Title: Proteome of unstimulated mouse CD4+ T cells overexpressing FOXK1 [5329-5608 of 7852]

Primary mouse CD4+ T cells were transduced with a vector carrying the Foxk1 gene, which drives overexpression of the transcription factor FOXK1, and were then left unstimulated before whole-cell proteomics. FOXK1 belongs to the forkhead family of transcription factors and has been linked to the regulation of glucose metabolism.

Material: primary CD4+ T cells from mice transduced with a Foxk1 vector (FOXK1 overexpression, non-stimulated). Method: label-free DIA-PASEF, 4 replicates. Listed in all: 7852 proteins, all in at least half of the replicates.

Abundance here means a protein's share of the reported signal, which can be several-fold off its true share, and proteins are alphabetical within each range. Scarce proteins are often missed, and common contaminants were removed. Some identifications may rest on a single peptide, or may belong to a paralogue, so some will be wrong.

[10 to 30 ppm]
* 4931406C07Rik RIKEN cDNA 4931406C07 gene
* Aars2 Alanine--tRNA ligase, mitochondrial
* Abcb8 Mitochondrial potassium channel ATP-binding subunit
* Acad11 Acyl-CoA dehydrogenase family member 11
* Acbd6 Acyl-CoA-binding domain-containing protein 6
* Actr6 Actin-related protein 6
* Actr8 Actin-related protein 8
* Adam17 Disintegrin and metalloproteinase domain-containing protein 17
* Adam9 Disintegrin and metalloproteinase domain-containing protein 9
* Aen Apoptosis-enhancing nuclease
* Ago1 Protein argonaute-1
* Aldh6a1 Methylmalonate-semialdehyde/malonate-semialdehyde dehydrogenase [acylating], mitochondrial
* Alg9 Alpha-1,2-mannosyltransferase ALG9
* Amacr Alpha-methylacyl-CoA racemase
* Ambra1 Activating molecule in BECN1-regulated autophagy protein 1
* Anapc10 Anaphase-promoting complex subunit 10
* Ankrd10 Ankyrin repeat domain-containing protein 10
* Arhgap10 Rho GTPase-activating protein 10
* Aspm Abnormal spindle-like microcephaly-associated protein homolog
* Atf2 Cyclic AMP-dependent transcription factor ATF-2
* Atf7 Cyclic AMP-dependent transcription factor ATF-7
* Atg13 Autophagy-related protein 13
* Atr Serine/threonine-protein kinase ATR
* Bcor BCL-6 corepressor
* Bet1l BET1-like protein
* Bloc1s5 Biogenesis of lysosome-related organelles complex 1 subunit 5
* Bpgm Bisphosphoglycerate mutase
* Bpnt2 Golgi-resident adenosine 3',5'-bisphosphate 3'-phosphatase
* Brap BRCA1-associated protein
* Brip1 Fanconi anemia group J protein homolog
* Brpf1 Peregrin
* Cald1 Caldesmon 1
* Capn7 Calpain-7
* Card19 Caspase recruitment domain-containing protein 19
* Castor1 Cytosolic arginine sensor for mTORC1 subunit 1
* Ccdc127 Coiled-coil domain-containing protein 127
* Ccdc69 Coiled-coil domain-containing protein 69
* Cdkn2d Cyclin-dependent kinase 4 inhibitor D
* Cenps Centromere protein S
* Cep192 Centrosomal protein 192
* Cep250 Centrosome-associated protein CEP250
* Cep41 Centrosomal protein of 41 kDa
* Cfap298 Cilia- and flagella-associated protein 298
* Chchd10 Coiled-coil-helix-coiled-coil-helix domain containing 10
* Ciao2a Cytosolic iron-sulfur assembly component 2A
* Ckmt1 Creatine kinase U-type, mitochondrial
* Clcn5 H(+)/Cl(-) exchange transporter 5
* Cntrob Centrobin
* Col18a1 Collagen alpha-1(XVIII) chain
* Col1a1 Collagen alpha-1(I) chain
* Col1a2 Collagen alpha-2(I) chain
* Coq8b Atypical kinase COQ8B, mitochondrial
* Ctdsp1 Carboxy-terminal domain RNA polymerase II polypeptide A small phosphatase 1
* Cyp11a1 Cholesterol side-chain cleavage enzyme, mitochondrial
* Cyth3 Cytohesin-3
* Dcaf11 DDB1- and CUL4-associated factor 11
* Dcxr L-xylulose reductase
* Ddx19b RNA helicase
* Dennd4c DENN domain-containing protein 4C
* Dop1b Protein DOP1B
* E2f8 Transcription factor E2F8
* Eif2ak3 Eukaryotic translation initiation factor 2 alpha kinase 3
* Elk4 ETS domain-containing protein Elk-4
* Epc2 Enhancer of polycomb homolog 2
* Eral1 GTPase Era, mitochondrial
* Ercc6 DNA excision repair protein ERCC-6
* Eurl Protein EURL homolog
* F8a1 40-kDa huntingtin-associated protein
* Fam53c Protein FAM53C
* Fbxo28 F-box only protein 28
* Fbxo38 F-box only protein 38
* Fbxo45 F-box/SPRY domain-containing protein 1
* Fdft1 Squalene synthase
* Fgr Tyrosine-protein kinase Fgr
* Fzr1 Fizzy-related protein homolog
* Gatc Glutamyl-tRNA(Gln) amidotransferase subunit C, mitochondrial
* Gemin8 Gem-associated protein 8
* Gga3 ADP-ribosylation factor-binding protein GGA3
* Gigyf1 GRB10-interacting GYF protein 1
* Gnptg N-acetylglucosamine-1-phosphotransferase subunit gamma
* Gpatch1 G patch domain-containing protein 1
* Gpcpd1 Glycerophosphocholine phosphodiesterase GPCPD1
* Gramd3 GRAM domain containing 3
* Gramd4 GRAM domain-containing protein 4
* Grcc10 Protein C10
* Gtf2h1 General transcription factor II H, polypeptide 1
* Gtpbp2 GTP-binding protein 2
* Guf1 Translation factor Guf1, mitochondrial
* Hdac4 Histone deacetylase 4
* Hip1 Huntingtin-interacting protein 1
* Hmg20b SWI/SNF-related matrix-associated actin-dependent regulator of chromatin subfamily E member 1-related
* Hmgcr 3-hydroxy-3-methylglutaryl-coenzyme A reductase
* Hs2st1 Heparan sulfate 2-O-sulfotransferase 1
* Hsd17b11 Estradiol 17-beta-dehydrogenase 11
* Ighv5-12 Immunoglobulin heavy variable 5-4
* Il12rb1 Interleukin-12 receptor subunit beta-1
* Il17ra Interleukin-17 receptor A
* Ints15 Integrator complex subunit 15
* Irf9 Interferon regulatory factor 9
* Irgq Immunity-related GTPase family Q protein
* Itm2a Integral membrane protein 2A
* Itpkb Kinase
* Izumo1r Sperm-egg fusion protein Juno
* Jmjd7 Jumonji domain containing 7
* Kbtbd4 Kelch repeat and BTB domain-containing protein 4
* Kctd5 BTB/POZ domain-containing protein KCTD5
* Kdm5a Lysine-specific demethylase 5A
* Kif3a Kinesin-like protein KIF3A
* Klc3 Kinesin light chain 3
* Klhl6 Kelch-like protein 6
* Klhl9 Kelch-like protein 9
* Kmt2a Histone-lysine N-methyltransferase 2A
* Knop1 Lysine-rich nucleolar protein 1
* Kxd1 KxDL motif-containing protein 1
* Lcat Phosphatidylcholine-sterol acyltransferase
* Letmd1 LETM1 domain-containing protein 1
* Lgalsl Galectin-related protein
* Lin54 Protein lin-54 homolog
* Lipe Hormone-sensitive lipase
* Lmf1 Lipase maturation factor 1
* Lyst Lysosomal trafficking regulator
* Malsu1 Mitochondrial assembly of ribosomal large subunit protein 1
* Map2k5 Dual specificity mitogen-activated protein kinase kinase 5
* Map3k4 Mitogen-activated protein kinase kinase kinase 4
* Map7 Microtubule-associated protein 7
* Mblac2 Acyl-coenzyme A thioesterase MBLAC2
* Mbp Myelin basic protein
* Med13 Mediator of RNA polymerase II transcription subunit 13
* Med20 Mediator of RNA polymerase II transcription subunit 20
* Med4 Mediator of RNA polymerase II transcription subunit 4
* Mef2a Myocyte-specific enhancer factor 2A
* Mettl2 tRNA N(3)-cytidine methyltransferase METTL2
* Mettl9 Protein-L-histidine N-pros-methyltransferase
* Mfsd5 Molybdate-anion transporter
* Mga MAX gene-associated protein
* Mis18a Protein Mis18-alpha
* Mlf2 Myeloid leukemia factor 2
* Mllt1 Btk-PH-domain binding protein
* Mlst8 Target of rapamycin complex subunit LST8
* Mpg DNA-3-methyladenine glycosylase
* Mpv17 Mitochondrial inner membrane protein Mpv17
* Mroh1 Maestro heat-like repeat-containing protein family member 1
* Msl2 E3 ubiquitin-protein ligase MSL2
* Mtfr1l Mitochondrial fission regulator 1-like
* Mtrf1l Peptide chain release factor 1-like, mitochondrial
* Mtss1 Protein MTSS 1
* Mus81 Structure-specific endonuclease subunit MUS81
* Mycbp c-Myc-binding protein
* Nadk NAD kinase
* Naf1 H/ACA ribonucleoprotein complex non-core subunit NAF1
* Nagpa N-acetylglucosamine-1-phosphodiester alpha-N-acetylglucosaminidase
* Ncoa6 Nuclear receptor coactivator 6
* Nenf Neudesin
* Nepro Nucleolus and neural progenitor protein
* Nme6 Nucleoside diphosphate kinase 6
* Noa1 Nitric oxide-associated protein 1
* Notch2 Neurogenic locus notch homolog protein 2
* Odf2 Outer dense fiber protein 2
* Ogfod3 2-oxoglutarate and iron-dependent oxygenase domain-containing protein 3
* Ormdl1 ORM1-like protein 1
* Osbpl3 Oxysterol-binding protein-related protein 3
* Pcgf6 Polycomb group RING finger protein 6
* Pdcd2l Programmed cell death protein 2-like
* Pdrg1 p53 and DNA damage-regulated protein 1
* Pdzd11 PDZ domain-containing protein 11
* Pdzd8 PDZ domain-containing protein 8
* Peli1 E3 ubiquitin-protein ligase pellino homolog 1
* Pex1 Peroxisomal ATPase PEX1
* Pex13 Peroxisomal membrane protein PEX13
* Pex6 Peroxisomal ATPase PEX6
* Phactr4 Phosphatase and actin regulator 4
* Pitpnm1 Membrane-associated phosphatidylinositol transfer protein 1
* Plod3 Multifunctional procollagen lysine hydroxylase and glycosyltransferase LH3
* Pmf1 Polyamine-modulated factor 1
* Poglut2 Protein O-glucosyltransferase 2
* Prkra Interferon-inducible double-stranded RNA-dependent protein kinase activator A
* Prr11 Proline-rich protein 11
* Prr12 Proline-rich protein 12
* Psmc3ip Homologous-pairing protein 2 homolog
* Pygo2 Pygopus 2
* Q8VE95 UPF0598 protein C8orf82 homolog
* Q922M7 Ashwin
* Qsox2 Sulfhydryl oxidase 2
* R3hcc1l Coiled-coil domain-containing protein R3HCC1L
* Rabac1 Prenylated Rab acceptor protein 1
* Rad9a Cell cycle checkpoint control protein RAD9A
* Ralbp1 RalA-binding protein 1
* Rapgef1 Rap guanine nucleotide exchange factor (GEF) 1
* Rasgrp1 RAS guanyl-releasing protein 1
* Rcc1l RCC1-like G exchanging factor-like protein
* Rcor3 REST corepressor 3
* Recql4 ATP-dependent DNA helicase Q4
* Relb Transcription factor RelB
* Retreg1 Reticulophagy regulator 1
* Retreg2 Reticulophagy regulator 2
* Rfx3 Regulatory factor X, 3 (influences HLA class II expression)
* Rictor Rapamycin-insensitive companion of mTOR
* Rmc1 Regulator of MON1-CCZ1 complex
* Rmi2 RecQ-mediated genome instability protein 2
* Rnf13 E3 ubiquitin-protein ligase RNF13
* Rnf220 Ring finger protein 220
* Rnpc3 RNA-binding region-containing protein 3
* Rrad GTP-binding protein RAD
* Rrn3 RNA polymerase I-specific transcription initiation factor RRN3
* Rttn Rotatin
* Rwdd2b RWD domain-containing protein 2B
* Rxrb Retinoic acid receptor RXR-beta
* S1pr4 Sphingosine 1-phosphate receptor 4
* Samd9l Sterile alpha motif domain-containing protein 9-like
* Scd2 Stearoyl-CoA desaturase 2
* Sclt1 Sodium channel and clathrin linker 1
* Secisbp2 Selenocysteine insertion sequence-binding protein 2
* Sfxn2 Sideroflexin-2
* Sgo1 Shugoshin 1
* Sipa1l1 Signal-induced proliferation-associated 1-like protein 1
* Ska1 SKA complex subunit 1
* Slamf7 SLAM family member 7
* Slc15a4 Solute carrier family 15 member 4
* Slc25a40 Mitochondrial glutathione transporter SLC25A40
* Slc25a51 Mitochondrial nicotinamide adenine dinucleotide transporter SLC25A51
* Slc27a4 Long-chain fatty acid transport protein 4
* Slc43a3 Equilibrative nucleobase transporter 1
* Smim12 Small integral membrane protein 12
* Smpdl3a Cyclic GMP-AMP phosphodiesterase SMPDL3A
* Snrnp25 U11/U12 small nuclear ribonucleoprotein 25 kDa protein
* Snx18 Sorting nexin
* Spint2 Kunitz-type protease inhibitor 2
* Spns1 Protein spinster homolog 1
* Srfbp1 Serum response factor-binding protein 1
* Stard5 StAR-related lipid transfer protein 5
* Stk16 Serine/threonine-protein kinase 16
* Stk38l Serine/threonine-protein kinase 38-like
* Supt3 SPT3, SAGA and STAGA complex component
* Taf10 Transcription initiation factor TFIID subunit 10
* Taf1c TATA box-binding protein-associated factor RNA polymerase I subunit C
* Tgfbr2 TGF-beta receptor type-2
* Thbs4 Thrombospondin-4
* Tmco4 Transmembrane and coiled-coil domain-containing protein 4
* Tmed8 Protein TMED8
* Tmem177 Transmembrane protein 177
* Tmem230 Transmembrane protein 230
* Tmem63a Mechanosensitive cation channel TMEM63A
* Tmem97 Sigma intracellular receptor 2
* Tmf1 TATA element modulatory factor
* Tnfrsf9 Tumor necrosis factor receptor superfamily member 9
* Tp53 Cellular tumor antigen p53
* Tprn Taperin
* Traf3ip2 E3 ubiquitin ligase TRAF3IP2
* Trav14d-2 T cell receptor alpha variable 14D-2
* Trim30a Tripartite motif-containing protein 30A
* Trip10 Cdc42-interacting protein 4
* Trp53inp1 Tumor protein p53-inducible nuclear protein 1
* Trp53rka non-specific serine/threonine protein kinase
* Tsc2 TSC complex subunit 2
* Ttf1 Transcription termination factor 1
* Tti1 TELO2-interacting protein 1 homolog
* Ube2b Ubiquitin-conjugating enzyme E2 B
* Uckl1 Uridine-cytidine kinase-like 1
* Usp28 Ubiquitin carboxyl-terminal hydrolase 28
* Usp36 Ubiquitin carboxyl-terminal hydrolase 36
* Vars2 Valine--tRNA ligase, mitochondrial
* Wdr83 WD repeat domain-containing protein 83
* Wrap53 Telomerase Cajal body protein 1
* Wrap73 WD repeat-containing protein WRAP73
* Ydjc Carbohydrate deacetylase
* Yipf3 Protein YIPF3
* Zbtb1 Zinc finger and BTB domain-containing protein 1
* Zbtb11 Zinc finger and BTB domain-containing protein 11
* Zc3h12a Endoribonuclease ZC3H12A
* Zc3h7a Zinc finger CCCH type containing 7 A
* Zdhhc5 Palmitoyltransferase ZDHHC5
* Zdhhc6 Palmitoyltransferase ZDHHC6
* Zer1 Protein zer-1 homolog
* Zfp292 Zinc finger protein 292
* Zfp407 Zinc finger protein 407
* Zfp809 Zinc finger protein 809
* Zgpat Zinc finger CCCH-type with G patch domain-containing protein
* Zhx3 Zinc fingers and homeoboxes protein 3
* Znf319 Zinc finger protein 319
* Znhit3 Zinc finger HIT domain-containing protein 3